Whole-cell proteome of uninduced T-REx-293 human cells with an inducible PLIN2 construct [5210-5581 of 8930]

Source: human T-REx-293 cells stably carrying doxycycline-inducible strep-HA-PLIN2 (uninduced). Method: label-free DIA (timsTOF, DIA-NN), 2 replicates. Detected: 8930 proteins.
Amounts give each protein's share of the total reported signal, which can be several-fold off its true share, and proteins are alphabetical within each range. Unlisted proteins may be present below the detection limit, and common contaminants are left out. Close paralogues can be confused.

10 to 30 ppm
Symbol	Protein name
ABHD6	Monoacylglycerol lipase ABHD6
ACBD6	Acyl-CoA-binding domain-containing protein 6
ACHE	Acetylcholinesterase
ACSS3	Acyl-CoA synthetase short-chain family member 3, mitochondrial
ACTR8	Actin-related protein 8
AGA	N(4)-(beta-N-acetylglucosaminyl)-L-asparaginase
AGPAT2	1-acyl-sn-glycerol-3-phosphate acyltransferase beta
AHCYL2	Adenosylhomocysteinase 3
AKR1C3	Aldo-keto reductase family 1 member C3
AKT3	RAC-gamma serine/threonine-protein kinase
AKTIP	AKT-interacting protein
ALKBH6	Probable RNA/DNA demethylase ALKBH6
ANO10	Anoctamin-10
AP1G2	AP-1 complex subunit gamma-like 2
APPL2	DCC-interacting protein 13-beta
ARID3B	AT-rich interactive domain-containing protein 3B
ARK2N	Protein ARK2N
ASB3	Ankyrin repeat and SOCS box protein 3
ATF6B	Cyclic AMP-dependent transcription factor ATF-6 beta
ATRAID	All-trans retinoic acid-induced differentiation factor
B3GALNT2	UDP-GalNAc:beta-1,3-N-acetylgalactosaminyltransferase 2
B3GLCT	Beta-1,3-glucosyltransferase
BAK1	Bcl-2 homologous antagonist/killer
BBS2	BBSome complex member BBS2
BCAM	Basal cell adhesion molecule
BLOC1S2	Biogenesis of lysosome-related organelles complex 1 subunit 2
BLOC1S6	Biogenesis of lysosome-related organelles complex 1 subunit 6
BLTP3A	Bridge-like lipid transfer protein family member 3A
BRAP	BRCA1-associated protein
BRCA1	Breast cancer type 1 susceptibility protein
BRPF3	Bromodomain and PHD finger-containing protein 3
C17orf75	Protein Njmu-R1
C1D	Nuclear nucleic acid-binding protein C1D
C9orf40	Uncharacterized protein C9orf40
CACNA2D1	Voltage-dependent calcium channel subunit alpha-2/delta-1
CADM4	Cell adhesion molecule 4
CAMK2G	Calcium/calmodulin-dependent protein kinase type II subunit gamma
CAMSAP2	Calmodulin-regulated spectrin-associated protein 2
CAND2	Cullin-associated NEDD8-dissociated protein 2
CARMIL1	F-actin-uncapping protein LRRC16A
CASTOR2	Cytosolic arginine sensor for mTORC1 subunit 2
CAV2	Caveolin-2
CBLB	E3 ubiquitin-protein ligase CBL-B
CCDC88A	Girdin
CCDC91	Coiled-coil domain-containing protein 91
CCDC93	Coiled-coil domain-containing protein 93
CCM2	Cerebral cavernous malformations 2 protein
CCNYL1	Cyclin-Y-like protein 1
CCP110	Centriolar coiled-coil protein of 110 kDa
CD109	CD109 antigen
CD55	Complement decay-accelerating factor
CDAN1	Codanin-1
CDK8	Cyclin-dependent kinase 8
CEP104	Centrosomal protein of 104 kDa
CEP83	Centrosomal protein of 83 kDa
CHCHD2	Coiled-coil-helix-coiled-coil-helix domain-containing protein 2
CHCHD6	MICOS complex subunit MIC25
CHPF	Chondroitin sulfate synthase 2
CHPT1	Cholinephosphotransferase 1
CHSY1	Chondroitin sulfate synthase 1
CLN5	Bis(monoacylglycero)phosphate synthase CLN5
COA1	Cytochrome c oxidase assembly factor 1 homolog
COCH	Cochlin
COG1	Conserved oligomeric Golgi complex subunit 1
COG2	Conserved oligomeric Golgi complex subunit 2
COG8	Conserved oligomeric Golgi complex subunit 8
COMMD1	COMM domain-containing protein 1
COMMD2	COMM domain-containing protein 2
COX20	Cytochrome c oxidase assembly protein COX20, mitochondrial
CPAP	Centrosomal P4.1-associated protein
CPEB1	Cytoplasmic polyadenylation element-binding protein 1
CSTF2T	Cleavage stimulation factor subunit 2 tau variant
CUTC	Copper homeostasis protein cutC homolog
DDX11	ATP-dependent DNA helicase DDX11
DDX59	Probable ATP-dependent RNA helicase DDX59
DIPK2A	Divergent protein kinase domain 2A
DMAC2L	ATP synthase subunit s, mitochondrial
DNAJB4	DnaJ homolog subfamily B member 4
DNAJC30	DnaJ homolog subfamily C member 30, mitochondrial
DOCK4	Dedicator of cytokinesis protein 4
DOCK6	Dedicator of cytokinesis protein 6
DSE	Dermatan-sulfate epimerase
E2F3	Transcription factor E2F3
E2F4	Transcription factor E2F4
ECT2	Protein ECT2
EFNA5	Ephrin-A5
EFR3B	Protein EFR3 homolog B
EMB	Embigin
ENGASE	Cytosolic endo-beta-N-acetylglucosaminidase
EPHB3/EPHB4	Ephrin type-B receptor 3
EPM2AIP1	EPM2A-interacting protein 1
ERAP2	Endoplasmic reticulum aminopeptidase 2
ERCC1	DNA excision repair protein ERCC-1
ERLEC1	Endoplasmic reticulum lectin 1
EXT2	Exostosin-2
EXTL2	Exostosin-like 2
F13A1	Coagulation factor XIII A chain
FAM133B	Protein FAM133B
FAM171A1	Protein FAM171A1
FAM3A	Protein FAM3A
FAM53C	Protein FAM53C
FAM76B	Protein FAM76B
FAM98C	Protein FAM98C
FBXO3	F-box only protein 3
FBXW9	F-box/WD repeat-containing protein 9
FCSK	L-fucose kinase
FEM1B	Protein fem-1 homolog B
FKBP9	Peptidyl-prolyl cis-trans isomerase FKBP9
FLYWCH2	FLYWCH family member 2
FMNL2	Formin-like protein 2
FOXO3	Forkhead box protein O3
FOXRED2	FAD-dependent oxidoreductase domain-containing protein 2
FREM2	FRAS1-related extracellular matrix protein 2
FSD1	Fibronectin type III and SPRY domain-containing protein 1
GALE	UDP-glucose 4-epimerase
GALNT1	Polypeptide N-acetylgalactosaminyltransferase 1
GCA	Grancalcin
GGA2	ADP-ribosylation factor-binding protein GGA2
GGA3	ADP-ribosylation factor-binding protein GGA3
GGPS1	Geranylgeranyl pyrophosphate synthase
GGT7	Glutathione hydrolase 7
GM2A	Ganglioside GM2 activator
GNAO1	Guanine nucleotide-binding protein G(o) subunit alpha
GNB1L	Guanine nucleotide-binding protein subunit beta-like protein 1
GNB2	Guanine nucleotide-binding protein G(I)/G(S)/G(T) subunit beta-2
GNG5	Guanine nucleotide-binding protein G(I)/G(S)/G(O) subunit gamma-5
GNPTAB	N-acetylglucosamine-1-phosphotransferase subunits alpha/beta
GOLM2	Protein GOLM2
GPAM	Glycerol-3-phosphate acyltransferase 1, mitochondrial
GPBP1	Vasculin
GRK2	Beta-adrenergic receptor kinase 1
GTPBP6	Putative GTP-binding protein 6
GULP1	PTB domain-containing engulfment adapter protein 1
HDHD3	Haloacid dehalogenase-like hydrolase domain-containing protein 3
HMGCL	Hydroxymethylglutaryl-CoA lyase, mitochondrial
HOMER1	Homer protein homolog 1
HOXA13	Homeobox protein Hox-A13
HRAS	GTPase HRas
HS1BP3	HCLS1-binding protein 3
IBTK	Inhibitor of Bruton tyrosine kinase
IGSF8	Immunoglobulin superfamily member 8
INPP5A	Inositol polyphosphate-5-phosphatase A
INPP5B	Type II inositol 1,4,5-trisphosphate 5-phosphatase
INTS12	Integrator complex subunit 12
INTS15	Integrator complex subunit 15
IQCB1	IQ calmodulin-binding motif-containing protein 1
IREB2	Iron-responsive element-binding protein 2
ISCU	Iron-sulfur cluster assembly enzyme ISCU
ITM2B	Integral membrane protein 2B
ITSN2	Intersectin-2
KCTD3	BTB/POZ domain-containing protein KCTD3
KDM5B	Lysine-specific demethylase 5B
KIF15	Kinesin-like protein KIF15
KIF21B/KIF21A	Kinesin-like protein KIF21B
KIF3C/KIF3B	Kinesin-like protein KIF3C
KIF5C	Kinesin heavy chain isoform 5C
KLHL25	Kelch-like protein 25
KLHL42	Kelch-like protein 42
KTI12	Protein KTI12 homolog
L3HYPDH	Trans-3-hydroxy-L-proline dehydratase
LAMTOR5	Ragulator complex protein LAMTOR5
LDLR	Low-density lipoprotein receptor
LONRF2	LON peptidase N-terminal domain and RING finger protein 2
LRCH1	Leucine-rich repeat and calponin homology domain-containing protein 1
LRP11	Low-density lipoprotein receptor-related protein 11
LRRFIP2	Leucine-rich repeat flightless-interacting protein 2
MAD2L2	Mitotic spindle assembly checkpoint protein MAD2B
MAF1	Repressor of RNA polymerase III transcription MAF1 homolog
MAGEF1	Melanoma-associated antigen F1
MALSU1	Mitochondrial assembly of ribosomal large subunit protein 1
MANEA	Glycoprotein endo-alpha-1,2-mannosidase
MBNL2/MBNL1	Muscleblind-like protein 2
MCAM	Cell surface glycoprotein MUC18
MCL1	Induced myeloid leukemia cell differentiation protein Mcl-1
MEAK7	MTOR-associated protein MEAK7
MED31	Mediator of RNA polymerase II transcription subunit 31
METTL17	Ribosome assembly protein METTL17, mitochondrial
MGAT1	Alpha-1,3-mannosyl-glycoprotein 2-beta-N-acetylglucosaminyltransferase
MICALL1	MICAL-like protein 1
MIF4GD	MIF4G domain-containing protein
MIS18A	Protein Mis18-alpha
MOB2	MOB kinase activator 2
MOXD1	DBH-like monooxygenase protein 1
MPP2	MAGUK p55 subfamily member 2
MPV17	Mitochondrial inner membrane protein Mpv17
MRM1	rRNA methyltransferase 1, mitochondrial
MRS2	Magnesium transporter MRS2 homolog, mitochondrial
MSL1	Male-specific lethal 1 homolog
MSRB3	Methionine-R-sulfoxide reductase B3
MTCL2	Microtubule cross-linking factor 2
MTG1	Mitochondrial ribosome-associated GTPase 1
MTHFR	Methylenetetrahydrofolate reductase (NADPH)
MUL1	Mitochondrial ubiquitin ligase activator of NFKB 1
MYBL2	Myb-related protein B
MYL4	Myosin light chain 4
MYL6B	Myosin light chain 6B
MYO5A	Unconventional myosin-Va
NADSYN1	Glutamine-dependent NAD(+) synthetase
NANP	N-acylneuraminate-9-phosphatase
NCEH1	Neutral cholesterol ester hydrolase 1
NCS1	Neuronal calcium sensor 1
NDEL1	Nuclear distribution protein nudE-like 1
NDUFA3	NADH dehydrogenase [ubiquinone] 1 alpha subcomplex subunit 3
NECTIN2	Nectin-2
NEDD4	E3 ubiquitin-protein ligase NEDD4
NFIC	Nuclear factor 1 C-type
NGLY1	Peptide-N(4)-(N-acetyl-beta-glucosaminyl)asparagine amidase
NGRN	Neugrin
NHLRC3	NHL repeat-containing protein 3
NKAP	NF-kappa-B-activating protein
NME6	Nucleoside diphosphate kinase 6
NOS1AP	Carboxyl-terminal PDZ ligand of neuronal nitric oxide synthase protein
NRAS/HRAS	GTPase NRas
NSL1	Kinetochore-associated protein NSL1 homolog
NT5C	5'(3')-deoxyribonucleotidase, cytosolic type
OARD1	ADP-ribose glycohydrolase OARD1
OSBPL10	Oxysterol-binding protein-related protein 10
OSBPL3	Oxysterol-binding protein-related protein 3
OTULINL	Inactive ubiquitin thioesterase OTULINL
OXSM	3-oxoacyl-[acyl-carrier-protein] synthase, mitochondrial
PABIR2	PABIR family member 2
PAGR1	PAXIP1-associated glutamate-rich protein 1
PALD1	Paladin
PBX1/PBX2	Pre-B-cell leukemia transcription factor 1
PCGF6	Polycomb group RING finger protein 6
PDE3A	cGMP-inhibited 3',5'-cyclic phosphodiesterase 3A
PDPK1	3-phosphoinositide-dependent protein kinase 1
PDZD11	PDZ domain-containing protein 11
PEX1	Peroxisomal ATPase PEX1
PEX16	Peroxisomal membrane protein PEX16
PEX6	Peroxisomal ATPase PEX6
PHACTR4	Phosphatase and actin regulator 4
PHF21A	PHD finger protein 21A
PHKB	Phosphorylase b kinase regulatory subunit beta
PIAS2	E3 SUMO-protein ligase PIAS2
PIGG	GPI ethanolamine phosphate transferase 2, catalytic subunit
PIK3R1	Phosphatidylinositol 3-kinase regulatory subunit alpha
PISD	Phosphatidylserine decarboxylase proenzyme, mitochondrial
PLCG2	1-phosphatidylinositol 4,5-bisphosphate phosphodiesterase gamma-2
PLEKHA7	Pleckstrin homology domain-containing family A member 7
PLEKHF2	Pleckstrin homology domain-containing family F member 2
PLSCR1	Phospholipid scramblase 1
PMS2	Mismatch repair endonuclease PMS2
PNPLA6	Patatin-like phospholipase domain-containing protein 6
POLE2	DNA polymerase epsilon subunit 2
POLG2	DNA polymerase subunit gamma-2
POLR2J	DNA-directed RNA polymerase II subunit RPB11-a
POLR3H	DNA-directed RNA polymerase III subunit RPC8
POU3F2	POU domain, class 3, transcription factor 2
POU3F4	POU domain, class 3, transcription factor 4
PPIP5K2	Inositol hexakisphosphate and diphosphoinositol-pentakisphosphate kinase 2
PPP1R3D	Protein phosphatase 1 regulatory subunit 3D
PPP3R1	Calcineurin subunit B type 1
PPP6R2	Serine/threonine-protein phosphatase 6 regulatory subunit 2
PRKRIP1	PRKR-interacting protein 1
PROSER2	Proline and serine-rich protein 2
PTER	N-acetyltaurine hydrolase
PTP4A1	Protein tyrosine phosphatase type IVA 1
PTPRU	Receptor-type tyrosine-protein phosphatase U
PUDP	Pseudouridine-5'-phosphatase
PUS7L	Pseudouridylate synthase PUS7L
PYROXD1	Pyridine nucleotide-disulfide oxidoreductase domain-containing protein 1
PYURF	Protein preY, mitochondrial
QNG1	Queuosine 5'-phosphate N-glycosylase/hydrolase
QSER1	Glutamine and serine-rich protein 1
RAB2B	Ras-related protein Rab-2B
RAD51	DNA repair protein RAD51 homolog 1
RAD51AP1	RAD51-associated protein 1
RAD54B	DNA repair and recombination protein RAD54B
RAD54L2	Helicase ARIP4
RB1CC1	RB1-inducible coiled-coil protein 1
REEP1	Receptor expression-enhancing protein 1
REEP2	Receptor expression-enhancing protein 2
RELCH	RAB11-binding protein RELCH
RESF1	Retroelement silencing factor 1
RFK	Riboflavin kinase
RFLNB	Refilin-B
RFX5	DNA-binding protein RFX5
RILPL1	RILP-like protein 1
RIMOC1	RAB7A-interacting MON1-CCZ1 complex subunit 1
RINT1	RAD50-interacting protein 1
RIPK2	Receptor-interacting serine/threonine-protein kinase 2
RNF181	E3 ubiquitin-protein ligase RNF181
RNF25	E3 ubiquitin-protein ligase RNF25
RPP40	Ribonuclease P protein subunit p40
RRN3	RNA polymerase I-specific transcription initiation factor RRN3
RSBN1	Lysine-specific demethylase 9
RUFY2	RUN and FYVE domain-containing protein 2
RUFY3	Protein RUFY3
RWDD4	RWD domain-containing protein 4
SDCCAG8	Serologically defined colon cancer antigen 8
SEC14L1	SEC14-like protein 1
SECISBP2	Selenocysteine insertion sequence-binding protein 2
SIK3	Serine/threonine-protein kinase SIK3
SIL1	Nucleotide exchange factor SIL1
SIMC1	SUMO-interacting motif-containing protein 1
SIN3B	Paired amphipathic helix protein Sin3b
SIPA1	Signal-induced proliferation-associated protein 1
SIRT6	NAD-dependent protein deacylase sirtuin-6
SIX1	Homeobox protein SIX1
SLC12A6	Solute carrier family 12 member 6
SLC25A25	Mitochondrial adenyl nucleotide antiporter SLC25A25
SLC25A44	Solute carrier family 25 member 44
SLC31A1	High affinity copper uptake protein 1
SLC35B4	Nucleotide sugar transporter SLC35B4
SLC35E1	Solute carrier family 35 member E1
SLC4A7	Sodium bicarbonate cotransporter 3
SLC7A6	Y+L amino acid transporter 2
SMAD9/SMAD1/SMAD5	Mothers against decapentaplegic homolog 9
SMG5	Nonsense-mediated mRNA decay factor SMG5
SMG6	Telomerase-binding protein EST1A
SMPDL3B	Acid sphingomyelinase-like phosphodiesterase 3b
SNAPC4	snRNA-activating protein complex subunit 4
SORL1	Sortilin-related receptor
SPIN2B	Spindlin-2B
SPRTN	DNA-dependent metalloprotease SPRTN
STIL	SCL-interrupting locus protein
STK11IP	Serine/threonine-protein kinase 11-interacting protein
STK38L	Serine/threonine-protein kinase 38-like
STX17	Syntaxin-17
STX2	Syntaxin-2
SUFU	Suppressor of fused homolog
SUOX	Sulfite oxidase, mitochondrial
SYDE1	Rho GTPase-activating protein SYDE1
TAB2	TGF-beta-activated kinase 1 and MAP3K7-binding protein 2
TADA1	Transcriptional adapter 1
TADA3	Transcriptional adapter 3
TAF5L	TAF5-like RNA polymerase II p300/CBP-associated factor-associated factor 65 kDa subunit 5L
TANGO6	Transport and Golgi organization protein 6 homolog
TAP2	Antigen peptide transporter 2
TAPBP	Tapasin
TDRD3	Tudor domain-containing protein 3
TDRD7	Tudor domain-containing protein 7
TECPR1	Tectonin beta-propeller repeat-containing protein 1
TLK2	Serine/threonine-protein kinase tousled-like 2
TMEM126B	Complex I assembly factor TMEM126B, mitochondrial
TMEM128	Transmembrane protein 128
TNFAIP8	Tumor necrosis factor alpha-induced protein 8
TONSL	Tonsoku-like protein
TOP3A	DNA topoisomerase 3-alpha
TRAF3IP1	TRAF3-interacting protein 1
TRAPPC1	Trafficking protein particle complex subunit 1
TRIM32	E3 ubiquitin-protein ligase TRIM32
TRIM9	E3 ubiquitin-protein ligase TRIM9
TRIO	Triple functional domain protein
TRMT44	Probable tRNA (uracil-O(2)-)-methyltransferase
TRUB2	Pseudouridylate synthase TRUB2, mitochondrial
TSC22D2	TSC22 domain family protein 2
TTC13	Tetratricopeptide repeat protein 13
TTI2	TELO2-interacting protein 2
TUBGCP6	Gamma-tubulin complex component 6
UBE2J2	Ubiquitin-conjugating enzyme E2 J2
UBN2	Ubinuclein-2
USE1	Vesicle transport protein USE1
VAV2	Guanine nucleotide exchange factor VAV2
VEZT	Vezatin
VKORC1	Vitamin K epoxide reductase complex subunit 1
VPS39	Vam6/Vps39-like protein
WDR81	WD repeat-containing protein 81
WIPF2	WAS/WASL-interacting protein family member 2
WRN	Bifunctional 3'-5' exonuclease/ATP-dependent helicase WRN
WWP2	NEDD4-like E3 ubiquitin-protein ligase WWP2
YOD1	Ubiquitin thioesterase OTU1
ZC3H8	Zinc finger CCCH domain-containing protein 8
ZFAND6	AN1-type zinc finger protein 6
ZFP36L2	mRNA decay activator protein ZFP36L2
ZNF134	Zinc finger protein 134
ZNF512B	Zinc finger protein 512B
ZNF567	Zinc finger protein 567
ZNF689	Zinc finger protein 689
ZSCAN18	Zinc finger and SCAN domain-containing protein 18
ZSWIM8	Zinc finger SWIM domain-containing protein 8